Title: Protein content of washed platelets from healthy human volunteers [1-238 of 2146]

Platelets are anucleate blood cells made by megakaryocytes in the bone marrow, and they carry granules full of adhesive proteins, growth factors and chemokines. Here platelets were separated from citrated venous blood of healthy adults by low-speed centrifugation, then washed twice in buffer with prostacyclin to keep them from activating. The lysates were fractionated on a gel, digested with trypsin and analysed by LC-MS/MS. These donors served as the healthy comparison group in a study of how cancer and its treatment affect platelet protein content.

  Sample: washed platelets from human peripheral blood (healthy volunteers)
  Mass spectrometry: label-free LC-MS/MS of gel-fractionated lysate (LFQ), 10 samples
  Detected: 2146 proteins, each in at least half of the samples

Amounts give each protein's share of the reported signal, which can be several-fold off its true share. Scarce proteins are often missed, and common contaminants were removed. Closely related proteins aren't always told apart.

1. Filamin-A (FLNA) | 7.1%
2. Talin-1 (TLN1) | 6.8%
3. Myosin-9 (MYH9) | 6.4%
4. Thrombospondin-1 (THBS1) | 4.1%
5. Alpha-actinin-1 (ACTN1) | 2.5%
6. Vinculin (VCL) | 2.2%
7. Fermitin family homolog 3 (FERMT3) | 1.8%
8. Fibrinogen beta chain (FGB) | 1.6%
9. Fibrinogen alpha chain (FGA) | 1.6%
10. Integrin alpha-IIb (ITGA2B) | 1.5%
11. Fibrinogen gamma chain (FGG) | 1.5%
12. Tropomyosin alpha-4 chain (TPM4) | 1.2%
13. Platelet basic protein (PPBP) | 1.2%
14. 14-3-3 protein zeta/delta (YWHAZ) | 1.2%
15. Gelsolin (GSN) | 1.1%
16. Pyruvate kinase PKM (PKM) | 1.1%
17. Glyceraldehyde-3-phosphate dehydrogenase (GAPDH) | 1%
18. Coagulation factor XIII A chain (F13A1) | 1%
19. Integrin beta-3 (ITGB3) | 0.97%
20. Tubulin beta-1 chain (TUBB1) | 0.82%
21. Profilin-1 (PFN1) | 0.73%
22. Tubulin alpha-4A chain (TUBA4A) | 0.71%
23. WD repeat-containing protein 1 (WDR1) | 0.7%
24. Ras-related protein Rap-1b (RAP1B) | 0.68%
25. Scaffold protein ILK (ILK) | 0.67%
26. Multimerin-1 (MMRN1) | 0.59%
27. Transgelin-2 (TAGLN2) | 0.57%
28. Cofilin-1 (CFL1) | 0.55%
29. Fructose-bisphosphate aldolase A (ALDOA) | 0.55%
30. Adenylyl cyclase-associated protein 1 (CAP1) | 0.53%
31. Clathrin heavy chain 1 (CLTC) | 0.52%
32. Alpha-enolase (ENO1) | 0.52%
33. Pleckstrin (PLEK) | 0.52%
34. Peptidyl-prolyl cis-trans isomerase A (PPIA) | 0.51%
35. Heat shock cognate 71 kDa protein (HSPA8) | 0.5%
36. Platelet factor 4 variant (PF4V1) | 0.49%
37. Tropomyosin alpha-3 chain (TPM3) | 0.45%
38. Chloride intracellular channel protein 1 (CLIC1) | 0.42%
39. PDIA3 | 0.41%
40. L-lactate dehydrogenase B chain (LDHB) | 0.41%
41. L-lactate dehydrogenase A chain (LDHA) | 0.41%
42. von Willebrand factor (VWF) | 0.38%
43. Stomatin (STOM) | 0.38%
44. Ras suppressor protein 1 (RSU1) | 0.37%
45. Platelet glycoprotein Ib alpha chain (GP1BA) | 0.36%
46. Tubulin beta-4B chain (TUBB4B) | 0.34%
47. Platelet glycoprotein Ib beta chain (GP1BB) | 0.31%
48. Triosephosphate isomerase (TPI1) | 0.31%
49. Moesin (MSN) | 0.3%
50. Phosphoglycerate kinase 1 (PGK1) | 0.3%
51. Myosin light polypeptide 6 (MYL6) | 0.3%
52. Peroxiredoxin-6 (PRDX6) | 0.29%
53. Beta-parvin (PARVB) | 0.29%
54. Endoplasmic reticulum chaperone BiP (HSPA5) | 0.28%
55. Endoplasmin (HSP90B1) | 0.25%
56. Isocitrate dehydrogenase [NADP], mitochondrial (IDH2) | 0.25%
57. ATP synthase F(1) complex subunit alpha, mitochondrial (ATP5F1A) | 0.25%
58. Heat shock protein HSP 90-alpha (HSP90AA1) | 0.24%
59. Sarcoplasmic/endoplasmic reticulum calcium ATPase 3 (ATP2A3) | 0.24%
60. Leukocyte elastase inhibitor (SERPINB1) | 0.24%
61. Actin-related protein 2/3 complex subunit 1B (ARPC1B) | 0.24%
62. Peptidyl-prolyl cis-trans isomerase B (PPIB) | 0.24%
63. LIM and senescent cell antigen-like-containing domain protein 1 (LIMS1) | 0.24%
64. Glutathione S-transferase omega-1 (GSTO1) | 0.23%
65. Coronin-1C (CORO1C) | 0.23%
66. EH domain-containing protein 3 (EHD3) | 0.23%
67. Ras-related protein Rab-11B (RAB11B) | 0.22%
68. Caveolae-associated protein 2 (CAVIN2) | 0.22%
69. Alpha-actinin-4 (ACTN4) | 0.21%
70. Vasodilator-stimulated phosphoprotein (VASP) | 0.21%
71. Actin-related protein 2/3 complex subunit 2 (ARPC2) | 0.2%
72. Actin-related protein 3 (ACTR3) | 0.2%
73. PDZ and LIM domain protein 1 (PDLIM1) | 0.2%
74. ATP synthase F(1) complex subunit beta, mitochondrial (ATP5F1B) | 0.2%
75. 14-3-3 protein epsilon (YWHAE) | 0.2%
76. 14-3-3 protein eta (YWHAH) | 0.19%
77. Actin, alpha cardiac muscle 1 (ACTC1) | 0.19%
78. Ras-related C3 botulinum toxin substrate 2 (RAC2) | 0.19%
79. Ras-related protein Rab-1B (RAB1B) | 0.18%
80. Carbonic anhydrase 2 (CA2) | 0.18%
81. POTE ankyrin domain family member E (POTEE) | 0.18%
82. Platelet factor 4 (PF4) | 0.17%
83. Ras-related protein Rab-27B (RAB27B) | 0.17%
84. F-actin-capping protein subunit beta (CAPZB) | 0.17%
85. Hexokinase-1 (HK1) | 0.17%
86. Glutathione S-transferase P (GSTP1) | 0.17%
87. Tropomyosin alpha-1 chain (TPM1) | 0.16%
88. Protein disulfide-isomerase (P4HB) | 0.16%
89. CD9 antigen (CD9) | 0.16%
90. Purine nucleoside phosphorylase (PNP) | 0.16%
91. Hemoglobin subunit delta (HBD) | 0.16%
92. Calpain-1 catalytic subunit (CAPN1) | 0.16%
93. Proto-oncogene tyrosine-protein kinase Src (SRC) | 0.16%
94. Superoxide dismutase [Mn], mitochondrial (SOD2) | 0.16%
95. Actin-related protein 2 (ACTR2) | 0.16%
96. Platelet glycoprotein V (GP5) | 0.15%
97. Transitional endoplasmic reticulum ATPase (VCP) | 0.14%
98. Glycogen phosphorylase, brain form (PYGB) | 0.14%
99. Calreticulin (CALR) | 0.14%
100. Glucose-6-phosphate 1-dehydrogenase (G6PD) | 0.14%
101. Coagulation factor V (F5) | 0.14%
102. Myosin regulatory light chain 12A (MYL12A) | 0.14%
103. Carbonic anhydrase 1 (CA1) | 0.13%
104. Catalase (CAT) | 0.13%
105. Syntaxin-binding protein 2 (STXBP2) | 0.13%
106. Ras-related protein Rab-6B (RAB6B) | 0.13%
107. Rho GDP-dissociation inhibitor 2 (ARHGDIB) | 0.13%
108. Integrin alpha-6 (ITGA6) | 0.13%
109. Neutral alpha-glucosidase AB (GANAB) | 0.13%
110. Latent-transforming growth factor beta-binding protein 1 (LTBP1) | 0.13%
111. Protein unc-13 homolog D (UNC13D) | 0.12%
112. Immunoglobulin heavy constant gamma 1 (IGHG1) | 0.12%
113. Nucleoside diphosphate kinase B (NME2) | 0.12%
114. Thromboxane-A synthase (TBXAS1) | 0.12%
115. NADH-cytochrome b5 reductase 3 (CYB5R3) | 0.12%
116. Coactosin-like protein (COTL1) | 0.12%
117. Platelet glycoprotein IX (GP9) | 0.12%
118. Dynamin-1-like protein (DNM1L) | 0.12%
119. Bridging integrator 2 (BIN2) | 0.12%
120. HLA class I histocompatibility antigen, A alpha chain (HLA-A) | 0.12%
121. Ras GTPase-activating-like protein IQGAP2 (IQGAP2) | 0.11%
122. ATP-dependent 6-phosphofructokinase, platelet type (PFKP) | 0.11%
123. Plectin (PLEC) | 0.11%, found in 8 of 10
124. Rab GDP dissociation inhibitor beta (GDI2) | 0.11%
125. Platelet glycoprotein 4 (CD36) | 0.11%
126. Galectin-related protein (LGALSL) | 0.11%
127. ADP-ribosylation factor 1 (ARF1) | 0.11%
128. Actin-related protein 2/3 complex subunit 4 (ARPC4) | 0.11%
129. Solute carrier family 2, facilitated glucose transporter member 3 (SLC2A3) | 0.11%
130. Non-selective voltage-gated ion channel VDAC3 (VDAC3) | 0.11%
131. ADP/ATP translocase 2 (SLC25A5) | 0.11%
132. Coronin-1A (CORO1A) | 0.11%
133. Parkinson disease protein 7 (PARK7) | 0.1%
134. Ras-related protein Rab-7a (RAB7A) | 0.1%
135. Actin-related protein 2/3 complex subunit 3 (ARPC3) | 0.1%
136. Malate dehydrogenase, mitochondrial (MDH2) | 0.1%
137. SH3 domain-binding glutamic acid-rich-like protein 3 (SH3BGRL3) | 0.099%
138. Ubiquitin-ribosomal protein eS31 fusion protein (RPS27A) | 0.098%
139. Integrin beta-1 (ITGB1) | 0.098%
140. Guanine nucleotide-binding protein G(i) subunit alpha-2 (GNAI2) | 0.098%
141. 14-3-3 protein gamma (YWHAG) | 0.096%
142. Reticulon-4 (RTN4) | 0.096%
143. 6-phosphogluconate dehydrogenase, decarboxylating (PGD) | 0.095%
144. Glucose-6-phosphate isomerase (GPI) | 0.095%
145. HSPA1A | 0.094%
146. Rho-associated protein kinase 2 (ROCK2) | 0.092%
147. 60 kDa heat shock protein, mitochondrial (HSPD1) | 0.089%
148. P-selectin (SELP) | 0.086%
149. Protein disulfide-isomerase A6 (PDIA6) | 0.086%
150. Transforming protein RhoA (RHOA) | 0.085%
151. Tripeptidyl-peptidase 2 (TPP2) | 0.085%
152. Beta-2-microglobulin (B2M) | 0.085%
153. Phosphoglycerate mutase 1 (PGAM1) | 0.085%
154. Glutathione peroxidase 1 (GPX1) | 0.085%
155. F-actin-capping protein subunit alpha-2 (CAPZA2) | 0.085%
156. SPARC (SPARC) | 0.083%
157. Septin-7 (SEPTIN7) | 0.083%
158. Fibronectin (FN1) | 0.083%
159. Ras-related protein Rab-10 (RAB10) | 0.083%
160. Heparanase (HPSE) | 0.083%
161. Ras-related protein Rab-14 (RAB14) | 0.082%
162. Cysteine and glycine-rich protein 1 (CSRP1) | 0.081%
163. Rho GTPase-activating protein 1 (ARHGAP1) | 0.08%
164. Phosphatidylinositol-3-phosphatase SAC1 (SACM1L) | 0.08%
165. Microtubule-associated protein RP/EB family member 2 (MAPRE2) | 0.079%
166. Platelet endothelial cell adhesion molecule (PECAM1) | 0.079%
167. Myotrophin (MTPN) | 0.077%
168. Transaldolase (TALDO1) | 0.077%
169. Four and a half LIM domains protein 1 (FHL1) | 0.077%
170. 14-3-3 protein beta/alpha (YWHAB) | 0.076%
171. Polyunsaturated fatty acid lipoxygenase ALOX12 (ALOX12) | 0.074%
172. LRBA | 0.074%
173. Prostaglandin G/H synthase 1 (PTGS1) | 0.073%
174. F-actin-capping protein subunit alpha-1 (CAPZA1) | 0.073%
175. Calponin (CNN2) | 0.073%
176. Tubulin beta chain (TUBB) | 0.073%
177. Peroxiredoxin-2 (PRDX2) | 0.071%
178. Cytoplasmic FMR1-interacting protein 1 (CYFIP1) | 0.069%
179. Ras-related C3 botulinum toxin substrate 1 (RAC1) | 0.068%
180. Twinfilin-2 (TWF2) | 0.067%
181. Nucleosome assembly protein 1 like 1 (NAP1L1) | 0.067%
182. Glycogen phosphorylase, liver form (PYGL) | 0.067%
183. Spectrin beta chain, erythrocytic (SPTB) | 0.066%
184. Transforming growth factor beta-1 proprotein (TGFB1) | 0.065%
185. Actin-related protein 2/3 complex subunit 5 (ARPC5) | 0.064%
186. Rho GDP-dissociation inhibitor 1 (ARHGDIA) | 0.064%
187. Tyrosine-protein phosphatase non-receptor type 6 (PTPN6) | 0.063%
188. Peptidyl-prolyl cis-trans isomerase F, mitochondrial (PPIF) | 0.063%
189. Beta-actin-like protein 2 (ACTBL2) | 0.063%, found in 9 of 10
190. Protein S100-A4 (S100A4) | 0.063%
191. Clusterin (CLU) | 0.063%
192. Integrin alpha-2 (ITGA2) | 0.062%
193. Non-selective voltage-gated ion channel VDAC2 (VDAC2) | 0.062%
194. T-complex protein 1 subunit theta (CCT8) | 0.062%
195. Zyxin (ZYX) | 0.062%
196. Sarcoplasmic/endoplasmic reticulum calcium ATPase 2 (ATP2A2) | 0.061%
197. Peroxiredoxin-1 (PRDX1) | 0.061%
198. Protein diaphanous homolog 1 (DIAPH1) | 0.061%
199. Citrate synthase (CS) | 0.06%
200. Elongation factor 1-gamma (EEF1G) | 0.059%
201. Heat shock protein HSP 90-beta (HSP90AB1) | 0.059%
202. Receptor-type tyrosine-protein phosphatase eta (PTPRJ) | 0.059%
203. Calnexin (CANX) | 0.059%
204. Peroxisomal multifunctional enzyme type 2 (HSD17B4) | 0.058%
205. Elongation factor 1-alpha 1 (EEF1A1) | 0.058%
206. C-C motif chemokine 5 (CCL5) | 0.058%
207. Phosphoglucomutase-1 (PGM1) | 0.057%
208. Small COPII coat GTPase SAR1A (SAR1A) | 0.057%
209. Eukaryotic initiation factor 4A-I (EIF4A1) | 0.057%
210. 14-3-3 protein theta (YWHAQ) | 0.057%
211. Ras GTPase-activating protein 3 (RASA3) | 0.056%
212. Protein disulfide-isomerase A5 (PDIA5) | 0.055%
213. Guanine nucleotide-binding protein G(I)/G(S)/G(T) subunit beta-2 (GNB2) | 0.055%
214. Monoglyceride lipase (MGLL) | 0.055%
215. cGMP-specific 3',5'-cyclic phosphodiesterase (PDE5A) | 0.055%
216. Guanine nucleotide-binding protein G(I)/G(S)/G(T) subunit beta-1 (GNB1) | 0.055%
217. Myosin-14 (MYH14) | 0.055%
218. Transketolase (TKT) | 0.055%
219. Growth factor receptor-bound protein 2 (GRB2) | 0.054%
220. GTP-binding nuclear protein Ran (RAN) | 0.054%
221. Microtubule-associated protein RP/EB family member 1 (MAPRE1) | 0.054%
222. Cytochrome c (CYCS) | 0.054%
223. Ras-related protein Rab-8A (RAB8A) | 0.054%
224. Inverted formin-2 (INF2) | 0.054%
225. Malate dehydrogenase, cytoplasmic (MDH1) | 0.053%
226. Glycerol-3-phosphate dehydrogenase, mitochondrial (GPD2) | 0.053%
227. Ubiquitin-like modifier-activating enzyme 1 (UBA1) | 0.053%
228. T-complex protein 1 subunit gamma (CCT3) | 0.052%
229. EMILIN-1 (EMILIN1) | 0.052%
230. Rab GDP dissociation inhibitor alpha (GDI1) | 0.051%
231. Spectrin beta chain, non-erythrocytic 1 (SPTBN1) | 0.051%
232. Extended synaptotagmin-1 (ESYT1) | 0.051%
233. Myosin light chain kinase, smooth muscle (MYLK) | 0.051%
234. Synaptotagmin-like protein 4 (SYTL4) | 0.051%
235. Chloride intracellular channel protein 4 (CLIC4) | 0.051%
236. Serine/threonine-protein phosphatase PP1-alpha catalytic subunit (PPP1CA) | 0.051%
237. Septin-6 (SEPTIN6) | 0.05%
238. Serpin B6 (SERPINB6) | 0.05%

Cytoskeletal and adhesion proteins lead the list: filamin A, talin-1, myosin-9, thrombospondin-1, alpha-actinin-1 and vinculin. Further down are the platelet integrin αIIbβ3 (ITGA2B, ITGB3) and other alpha-granule cargo such as platelet basic protein, multimerin-1 and von Willebrand factor. Hemoglobin alpha and beta rank above integrin alpha-IIb, which points to some red blood cell carry-over in the washed preparation. Platelets take up fibrinogen from plasma into their alpha granules, but some of the fibrinogen signal may also come from plasma left over after washing.